# PE O-20:1_20:3

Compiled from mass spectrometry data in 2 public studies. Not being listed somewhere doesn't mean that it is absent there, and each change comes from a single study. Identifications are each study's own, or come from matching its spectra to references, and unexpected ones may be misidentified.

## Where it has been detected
- A549 cells (Homo sapiens)  1 study
- A549 cells (Homo sapiens with Rickettsia parkeri)  1 study
- adrenal gland (Mus musculus)  1 study

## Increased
- Fads2 knockout vs wild type [adrenal gland of 8-10 week old male C57BL/6J mice]: 8.6x (n=3)